SAOUHSC_00125, Cap5L protein/glycosyltransferase, putative in Staphylococcus aureus

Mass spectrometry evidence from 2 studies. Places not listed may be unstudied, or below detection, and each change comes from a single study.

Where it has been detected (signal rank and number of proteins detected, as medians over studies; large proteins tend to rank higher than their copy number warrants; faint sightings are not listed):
* cultured cells	no. 940 of 1600 (1 study)

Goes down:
* monensin-resistant mutant 1 vs susceptible parent strain, in Staphylococcus aureus USA300 JE2 strains grown in Mueller-Hinton broth: 1.7-fold (n=2)
* monensin-resistant mutant 2 vs susceptible parent strain, in Staphylococcus aureus USA300 JE2 strains grown in Mueller-Hinton broth: 4.3-fold (n=2)
* monensin-resistant mutant 3 vs susceptible parent strain, in Staphylococcus aureus USA300 JE2 strains grown in Mueller-Hinton broth: 4.4-fold (n=2)
* monensin-resistant mutant 4 vs susceptible parent strain, in Staphylococcus aureus USA300 JE2 strains grown in Mueller-Hinton broth: 2.2-fold (n=2)